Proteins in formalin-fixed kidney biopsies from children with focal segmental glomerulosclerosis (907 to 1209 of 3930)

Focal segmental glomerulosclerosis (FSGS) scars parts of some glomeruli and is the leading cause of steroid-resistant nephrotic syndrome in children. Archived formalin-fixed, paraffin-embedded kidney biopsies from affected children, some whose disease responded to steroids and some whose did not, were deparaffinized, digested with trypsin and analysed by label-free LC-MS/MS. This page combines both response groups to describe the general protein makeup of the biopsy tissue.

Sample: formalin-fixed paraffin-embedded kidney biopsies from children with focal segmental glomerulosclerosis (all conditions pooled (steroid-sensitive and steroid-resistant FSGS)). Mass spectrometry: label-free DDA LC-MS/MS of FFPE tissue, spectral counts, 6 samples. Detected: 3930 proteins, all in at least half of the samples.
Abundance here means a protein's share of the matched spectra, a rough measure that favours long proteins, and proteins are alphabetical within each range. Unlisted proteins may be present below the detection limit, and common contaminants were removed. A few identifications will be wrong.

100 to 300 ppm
symbol	protein id	name
AARS1	P49588	Alanine--tRNA ligase, cytoplasmic
ACAD8	Q9UKU7	Isobutyryl-CoA dehydrogenase, mitochondrial
ACAD9	Q9H845	Complex I assembly factor ACAD9, mitochondrial
ACAT2	Q9BWD1	Acetyl-CoA acetyltransferase, cytosolic
ACE2	Q9BYF1	Angiotensin-converting enzyme 2
ACOT9	Q9Y305	Acyl-coenzyme A thioesterase 9, mitochondrial
ACSF3	Q4G176	Malonate--CoA ligase ACSF3, mitochondrial
ACTR1B	P42025	Beta-centractin
ACY3	Q96HD9	N-acyl-aromatic-L-amino acid amidohydrolase (carboxylate-forming)
ADD1	P35611	Alpha-adducin
AGPAT3	Q9NRZ7	1-acyl-sn-glycerol-3-phosphate acyltransferase gamma
AHCYL1	O43865	S-adenosylhomocysteine hydrolase-like protein 1
ALDH18A1	P54886	Delta-1-pyrroline-5-carboxylate synthase
ANXA3	P12429	Annexin A3
AP3D1	O14617	AP-3 complex subunit delta-1
APPL1	Q9UKG1	DCC-interacting protein 13-alpha
ARF6	P62330	ADP-ribosylation factor 6
ARHGDIA	P52565	Rho GDP-dissociation inhibitor 1
ARL8B	Q9NVJ2	ADP-ribosylation factor-like protein 8B
ARMT1	Q9H993	Damage-control phosphatase ARMT1
ARPC1B	O15143	Actin-related protein 2/3 complex subunit 1B
ASPDH	A6ND91	Aspartate dehydrogenase domain-containing protein
ATP13A1	Q9HD20	Endoplasmic reticulum transmembrane helix translocase
ATP6V1E1	P36543	V-type proton ATPase subunit E 1
AZGP1	P25311	Zinc-alpha-2-glycoprotein
BCAT2	O15382	Branched-chain-amino-acid aminotransferase, mitochondrial
BCKDHB	P21953	2-oxoisovalerate dehydrogenase subunit beta, mitochondrial
BCL2L13	Q9BXK5	Bcl-2-like protein 13
BCS1L	Q9Y276	Mitochondrial chaperone BCS1
BLVRA	P53004	Biliverdin reductase A
C5	P01031	Complement C5
C6	P13671	Complement component C6
C7	P10643	Complement component C7
CA1	P00915	Carbonic anhydrase 1
CAB39	Q9Y376	Calcium-binding protein 39
CAD	P27708	Multifunctional protein CAD
CALB1	P05937	Calbindin
CAPZB	P47756	F-actin-capping protein subunit beta
CAST	P20810	Calpastatin
CAVIN1	Q6NZI2	Caveolae-associated protein 1
CDC42BPB	Q9Y5S2	Serine/threonine-protein kinase MRCK beta
CDH6	P55285	Cadherin-6
CHD4	Q14839	Chromodomain-helicase-DNA-binding protein 4
CHP1	Q99653	Calcineurin B homologous protein 1
CLMN	Q96JQ2	Calmin
CMPK1	P30085	UMP-CMP kinase
CNP	P09543	2',3'-cyclic-nucleotide 3'-phosphodiesterase
COASY	Q13057	Bifunctional coenzyme A synthase
COMT	P21964	Catechol O-methyltransferase
COPE	O14579	Coatomer subunit epsilon
COQ9	O75208	Ubiquinone biosynthesis protein COQ9, mitochondrial
CORO1C	Q9ULV4	Coronin-1C
COTL1	Q14019	Coactosin-like protein
COX4I1	P13073	Cytochrome c oxidase subunit 4 isoform 1, mitochondrial
COX5A	P20674	Cytochrome c oxidase subunit 5A, mitochondrial
COX6B1	P14854	Cytochrome c oxidase subunit 6B1
CPQ	Q9Y646	Carboxypeptidase Q
CPVL	Q9H3G5	Probable serine carboxypeptidase CPVL
CSRP1	P21291	Cysteine and glycine-rich protein 1
CSTB	P04080	Cystatin-B
CTSC	P53634	Dipeptidyl peptidase 1
CTTN	Q14247	Src substrate cortactin
CUL5	Q93034	Cullin-5
CYP4F2	P78329	Cytochrome P450 4F2
DAP3	P51398	Small ribosomal subunit protein mS29
DCN	P07585	Decorin
DDAH2	O95865	Putative hydrolase DDAH2
DDRGK1	Q96HY6	DDRGK domain-containing protein 1
DDX46	Q7L014	Probable ATP-dependent RNA helicase DDX46
DERA	Q9Y315	Deoxyribose-phosphate aldolase
DHRS1	Q96LJ7	Dehydrogenase/reductase SDR family member 1
DHRS7	Q9Y394	Dehydrogenase/reductase SDR family member 7
DLG1	Q12959	Disks large homolog 1
DNPEP	Q9ULA0	Aspartyl aminopeptidase
DNPH1	O43598	5-hydroxymethyl-dUMP N-hydrolase
DUSP3	P51452	Dual specificity protein phosphatase 3
EEA1	Q15075	Early endosome antigen 1
EFHD1	Q9BUP0	EF-hand domain-containing protein D1
EIF2S1	P05198	Eukaryotic translation initiation factor 2 subunit 1
EIF3B	P55884	Eukaryotic translation initiation factor 3 subunit B
EIF3CL	B5ME19	Eukaryotic translation initiation factor 3 subunit C-like protein
EIF3E	P60228	Eukaryotic translation initiation factor 3 subunit E
EIF3F	O00303	Eukaryotic translation initiation factor 3 subunit F
EIF4A3	P38919	Eukaryotic initiation factor 4A-III
EIF6	P56537	Eukaryotic translation initiation factor 6
EMD	P50402	Emerin
EML4	Q9HC35	Echinoderm microtubule-associated protein-like 4
ENPP6	Q6UWR7	Glycerophosphocholine cholinephosphodiesterase ENPP6
EPB41L2	O43491	Band 4.1-like protein 2
EPS15L1	Q9UBC2	Epidermal growth factor receptor substrate 15-like 1
ERAP1	Q9NZ08	Endoplasmic reticulum aminopeptidase 1
ERMP1	Q7Z2K6	Endoplasmic reticulum metallopeptidase 1
ESYT2	A0FGR8	Extended synaptotagmin-2
ETF1	P62495	Eukaryotic peptide chain release factor subunit 1
FAHD2A	Q96GK7	Oxaloacetate tautomerase FAHD2A, mitochondrial
FBL	P22087	rRNA 2'-O-methyltransferase fibrillarin
FCSK	Q8N0W3	L-fucose kinase
FKBP4	Q02790	Peptidyl-prolyl cis-trans isomerase FKBP4
FN3K	Q9H479	Fructosamine-3-kinase
FUCA1	P04066	Tissue alpha-L-fucosidase
FUS	P35637	RNA-binding protein FUS
GAK	O14976	Cyclin-G-associated kinase
GART	P22102	Trifunctional purine biosynthetic protein adenosine-3
GCLC	P48506	Glutamate--cysteine ligase catalytic subunit
GFPT1	Q06210	Glutamine--fructose-6-phosphate aminotransferase [isomerizing] 1
GIPC2	Q8TF65	PDZ domain-containing protein GIPC2
GLOD4	Q9HC38	Glyoxalase domain-containing protein 4
GLRX	P35754	Glutaredoxin-1
GNA11	P29992	Guanine nucleotide-binding protein subunit alpha-11
GNA13	Q14344	Guanine nucleotide-binding protein subunit alpha-13
GNS	P15586	N-acetylglucosamine-6-sulfatase
GPHN	Q9NQX3	Gephyrin
GSTM3	P21266	Glutathione S-transferase Mu 3
HACD3	Q9P035	Very-long-chain (3R)-3-hydroxyacyl-CoA dehydratase 3
HINT1	P49773	Adenosine 5'-monophosphoramidase HINT1
HINT2	Q9BX68	Adenosine 5'-monophosphoramidase HINT2
HIP1R	O75146	Huntingtin-interacting protein 1-related protein
HLA-A	P04439	HLA class I histocompatibility antigen, A alpha chain
HNRNPAB	Q99729	Heterogeneous nuclear ribonucleoprotein A/B
HNRNPF	P52597	Heterogeneous nuclear ribonucleoprotein F
HNRNPH2	P55795	Heterogeneous nuclear ribonucleoprotein H2
HPCAL1	P37235	Hippocalcin-like protein 1
HS1BP3	Q53T59	HCLS1-binding protein 3
HSD17B12	Q53GQ0	Very-long-chain 3-oxoacyl-CoA reductase
HSD17B8	Q92506	(3R)-3-hydroxyacyl-CoA dehydrogenase
HSPA2	P54652	Heat shock-related 70 kDa protein 2
HTRA2	O43464	Serine protease HTRA2, mitochondrial
ICAM1	P05362	Intercellular adhesion molecule 1
IPO4	Q8TEX9	Importin-4
IPO5	O00410	Importin-5
ITGA1	P56199	Integrin alpha-1
ITGAV	P06756	Integrin alpha-V
KBTBD11	O94819	Kelch repeat and BTB domain-containing protein 11
KGD4	P82909	Alpha-ketoglutarate dehydrogenase component 4
KIAA1217	Q5T5P2	Sickle tail protein homolog
KLC4	Q9NSK0	Kinesin light chain 4
KNG1	P01042	Kininogen-1
LAMA1	P25391	Laminin subunit alpha-1
LAMP2	P13473	Lysosome-associated membrane glycoprotein 2
LGALS3BP	Q08380	Galectin-3-binding protein
LIMA1	Q9UHB6	LIM domain and actin-binding protein 1
LLGL2	Q6P1M3	LLGL scribble cell polarity complex component 2
LYPLAL1	Q5VWZ2	Lysophospholipase-like protein 1
LYZ	P61626	Lysozyme C
MACROD1	Q9BQ69	ADP-ribose glycohydrolase MACROD1
MAP1S	Q66K74	Microtubule-associated protein 1S
ME2	P23368	NAD-dependent malic enzyme, mitochondrial
MECP2	P51608	Methyl-CpG-binding protein 2
MGLL	Q99685	Monoglyceride lipase
MIOX	Q9UGB7	Inositol oxygenase
MISP3	Q96FF7	Uncharacterized protein MISP3
MLYCD	O95822	Malonyl-CoA decarboxylase, mitochondrial
MPRIP	Q6WCQ1	Myosin phosphatase Rho-interacting protein
MSRA	Q9UJ68	Mitochondrial peptide methionine sulfoxide reductase
MTDH	Q86UE4	Protein LYRIC
MTTP	P55157	Microsomal triglyceride transfer protein large subunit
NAP1L4	Q99733	Nucleosome assembly protein 1-like 4
NAXD	Q8IW45	ATP-dependent (S)-NAD(P)H-hydrate dehydratase
NDUFA12	Q9UI09	NADH dehydrogenase [ubiquinone] 1 alpha subcomplex subunit 12
NDUFB6	O95139	NADH dehydrogenase [ubiquinone] 1 beta subcomplex subunit 6
NDUFS8	O00217	NADH dehydrogenase [ubiquinone] iron-sulfur protein 8, mitochondrial
NHERF2	Q15599	Na(+)/H(+) exchange regulatory cofactor NHE-RF2
NIPSNAP3A	Q9UFN0	Protein NipSnap homolog 3A
NLRX1	Q86UT6	NLR family member X1
NME3	Q13232	Nucleoside diphosphate kinase 3
NOMO1	Q15155	BOS complex subunit NOMO1
NOP58	Q9Y2X3	Nucleolar protein 58
NPC2	P61916	NPC intracellular cholesterol transporter 2
NT5C	Q8TCD5	5'(3')-deoxyribonucleotidase, cytosolic type
NTPCR	Q9BSD7	Cancer-related nucleoside-triphosphatase
NUDT16	Q96DE0	U8 snoRNA-decapping enzyme
NUP210	Q8TEM1	Nuclear pore membrane glycoprotein 210
OCIAD1	Q9NX40	OCIA domain-containing protein 1
OLA1	Q9NTK5	Obg-like ATPase 1
OTUB1	Q96FW1	Ubiquitin thioesterase OTUB1
OXSR1	O95747	Serine/threonine-protein kinase OSR1
PA2G4	Q9UQ80	Proliferation-associated protein 2G4
PARP1	P09874	Poly [ADP-ribose] polymerase 1
PARP4	Q9UKK3	Protein mono-ADP-ribosyltransferase PARP4
PARVA	Q9NVD7	Alpha-parvin
PCBP2	Q15366	Poly(rC)-binding protein 2
PDXDC1	Q6P996	Pyridoxal-dependent decarboxylase domain-containing protein 1
PDXK	O00764	Pyridoxal kinase
PECR	Q9BY49	Peroxisomal trans-2-enoyl-CoA reductase
PFAS	O15067	Phosphoribosylformylglycinamidine synthase
PGM2	Q96G03	Phosphopentomutase
PGM5	Q15124	Phosphoglucomutase-like protein 5
PGRMC2	O15173	Membrane-associated progesterone receptor component 2
PI4KA	P42356	Phosphatidylinositol 4-kinase alpha
PLIN3	O60664	Perilipin-3
PNPLA6	Q8IY17	Patatin-like phospholipase domain-containing protein 6
PNPT1	Q8TCS8	Polyribonucleotide nucleotidyltransferase 1, mitochondrial
PPP2R2A	P63151	Serine/threonine-protein phosphatase 2A 55 kDa regulatory subunit B alpha isoform
PRDX4	Q13162	Peroxiredoxin-4
PRKAR1A	P10644	cAMP-dependent protein kinase type I-alpha regulatory subunit
PSAP	P07602	Prosaposin
PSMA1	P25786	Proteasome subunit alpha type-1
PSMA2	P25787	Proteasome subunit alpha type-2
PSMA3	P25788	Proteasome subunit alpha type-3
PSMA5	P28066	Proteasome subunit alpha type-5
PSMB4	P28070	Proteasome subunit beta type-4
PSMC1	P62191	26S proteasome regulatory subunit 4
PSMD13	Q9UNM6	26S proteasome non-ATPase regulatory subunit 13
PSMD3	O43242	26S proteasome non-ATPase regulatory subunit 3
PSMD6	Q15008	26S proteasome non-ATPase regulatory subunit 6
PSMD7	P51665	26S proteasome non-ATPase regulatory subunit 7
PSME2	Q9UL46	Proteasome activator complex subunit 2
PTER	Q96BW5	N-acetyltaurine hydrolase
PURA	Q00577	Transcriptional activator protein Pur-alpha
QPRT	Q15274	Nicotinate-nucleotide pyrophosphorylase [carboxylating]
RAB21	Q9UL25	Ras-related protein Rab-21
RABL6	Q3YEC7	Rab-like protein 6
RALB	P11234	Ras-related protein Ral-B
RALY	Q9UKM9	RNA-binding protein Raly
RAN	P62826	GTP-binding nuclear protein Ran
RBM14	Q96PK6	RNA-binding protein 14
RBM39	Q14498	RNA-binding protein 39
RBMX	P38159	RNA-binding motif protein, X chromosome
RDX	P35241	Radixin
RNASE2	P10153	Non-secretory ribonuclease
RO60	P10155	RNA-binding protein RO60
RPL13	P26373	Large ribosomal subunit protein eL13
RPL18	Q07020	Large ribosomal subunit protein eL18
RPL24	P83731	Large ribosomal subunit protein eL24
RPL3	P39023	Large ribosomal subunit protein uL3
RPL38	P63173	Large ribosomal subunit protein eL38
RPLP2	P05387	Large ribosomal subunit protein P2
RPS13	P62277	Small ribosomal subunit protein uS15
RPS15A	P62244	Small ribosomal subunit protein uS8
RPS17	P08708	Small ribosomal subunit protein eS17
RPS19	P39019	Small ribosomal subunit protein eS19
RPS24	P62847	Small ribosomal subunit protein eS24
RPS25	P62851	Small ribosomal subunit protein eS25
RPS5	P46782	Small ribosomal subunit protein uS7
RRAS	P10301	Ras-related protein R-Ras
RTCA	O00442	RNA 3'-terminal phosphate cyclase
SACM1L	Q9NTJ5	Phosphatidylinositol-3-phosphatase SAC1
SARS2	Q9NP81	Serine--tRNA ligase, mitochondrial
SCCPDH	Q8NBX0	Saccharopine dehydrogenase-like oxidoreductase
SCLY	Q96I15	Selenocysteine lyase
SCRN2	Q96FV2	Secernin-2
SDSL	Q96GA7	Serine dehydratase-like
SERPINF1	P36955	Pigment epithelium-derived factor
SERPING1	P05155	Plasma protease C1 inhibitor
SF3A1	Q15459	Splicing factor 3A subunit 1
SF3B2	Q13435	Splicing factor 3B subunit 2
SFXN2	Q96NB2	Sideroflexin-2
SH3BGRL	O75368	Adapter SH3BGRL
SKIC2	Q15477	Superkiller complex protein 2
SLC25A1	P53007	Tricarboxylate transport protein, mitochondrial
SLC25A10	Q9UBX3	Mitochondrial dicarboxylate carrier
SLC25A4	P12235	ADP/ATP translocase 1
SLC25A6	P12236	ADP/ATP translocase 3
SLC5A2	P31639	Sodium/glucose cotransporter 2
SLC6A19	Q695T7	Sodium-dependent neutral amino acid transporter B(0)AT1
SMS	P52788	Spermine synthase
SNRPA1	P09661	U2 small nuclear ribonucleoprotein A'
SNRPD1	P62314	Small nuclear ribonucleoprotein Sm D1
SNRPD3	P62318	Small nuclear ribonucleoprotein Sm D3
SNTB2	Q13425	Beta-2-syntrophin
SNX1	Q13596	Sorting nexin-1
SNX3	O60493	Sorting nexin-3
SNX5	Q9Y5X3	Sorting nexin-5
SPAG9	O60271	C-Jun-amino-terminal kinase-interacting protein 4
SRI	P30626	Sorcin
SRRM2	Q9UQ35	Serine/arginine repetitive matrix protein 2
SSBP1	Q04837	Single-stranded DNA-binding protein, mitochondrial
ST13P4	Q8IZP2	Putative protein FAM10A4
STOM	P27105	Stomatin
STT3B	Q8TCJ2	Dolichyl-diphosphooligosaccharide--protein glycosyltransferase subunit STT3B
STXBP2	Q15833	Syntaxin-binding protein 2
SURF4	O15260	Surfeit locus protein 4
TALDO1	P37837	Transaldolase
TARS1	P26639	Threonine--tRNA ligase 1, cytoplasmic
TBCD	Q9BTW9	Tubulin-specific chaperone D
TGFB1I1	O43294	Transforming growth factor beta-1-induced transcript 1 protein
TIMM44	O43615	Mitochondrial import inner membrane translocase subunit TIM44
TIMM50	Q3ZCQ8	Mitochondrial import inner membrane translocase subunit TIM50
TJP2	Q9UDY2	Tight junction protein 2
TNPO1	Q92973	Transportin-1
TNS3	Q68CZ2	Tensin-3
TOM1	O60784	Target of Myb1 membrane trafficking protein
TOMM70	O94826	Mitochondrial import receptor subunit TOM70
TPD52L2	O43399	Tumor protein D54
TPMT	P51580	Thiopurine S-methyltransferase
TPR	P12270	Nucleoprotein TPR
TUBB2A	Q13885	Tubulin beta-2A chain
TWF2	Q6IBS0	Twinfilin-2
TXNDC17	Q9BRA2	Thioredoxin domain-containing protein 17
UBE2N	P61088	Ubiquitin-conjugating enzyme E2 N
UPB1	Q9UBR1	Beta-ureidopropionase
USP7	Q93009	Ubiquitin carboxyl-terminal hydrolase 7
VCAN	P13611	Versican core protein
VPS25	Q9BRG1	Vacuolar protein-sorting-associated protein 25
VPS26A	O75436	Vacuolar protein sorting-associated protein 26A
VPS35L	Q7Z3J2	VPS35 endosomal protein-sorting factor-like
VPS4B	O75351	Vacuolar protein sorting-associated protein 4B
VPS51	Q9UID3	Vacuolar protein sorting-associated protein 51 homolog
WASHC4	Q2M389	WASH complex subunit 4
WDR91	A4D1P6	WD repeat-containing protein 91
XPNPEP1	Q9NQW7	Xaa-Pro aminopeptidase 1
XRN2	Q9H0D6	5'-3' exoribonuclease 2
YWHAQ	P27348	14-3-3 protein theta